# LDBPK_362980, Phytochelatin synthase, putative in Leishmania donovani

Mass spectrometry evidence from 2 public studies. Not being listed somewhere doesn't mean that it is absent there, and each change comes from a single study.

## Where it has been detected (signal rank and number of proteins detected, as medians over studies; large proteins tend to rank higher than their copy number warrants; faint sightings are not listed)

* axenic amastigotes; no. 480 of 2500 (1 study)
* cultured cells; no. 2500 of 5800 (2 studies, 1700 to 3300)

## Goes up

* 24 h putrescine starvation vs putrescine-supplemented 0 h — Leishmania donovani ornithine decarboxylase deletion (del-odc) promastigotes — 1.3× (n=3)
* 48 h putrescine starvation vs putrescine-supplemented 0 h — Leishmania donovani ornithine decarboxylase deletion (del-odc) promastigotes — 1.5× (n=3)